# K-stimulated pyrophosphate-energized sodium pump protein (At5g59960), Arabidopsis thaliana [AT5G59960]

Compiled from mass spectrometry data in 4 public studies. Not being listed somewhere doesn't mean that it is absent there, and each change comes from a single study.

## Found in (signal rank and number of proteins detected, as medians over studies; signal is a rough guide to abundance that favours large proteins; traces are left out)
  root | no. 3400 of 7800 (2 studies, 3300 to 3500)
  seedling | no. 3800 of 5800 (1 study)

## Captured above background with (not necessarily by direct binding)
  PNET1-TurboID pull-down vs wild type — streptavidin pull-downs of biotinylated proteins from 4-day-old Arabidopsis thaliana seedlings — quantified only in PNET1-TurboID (n=2)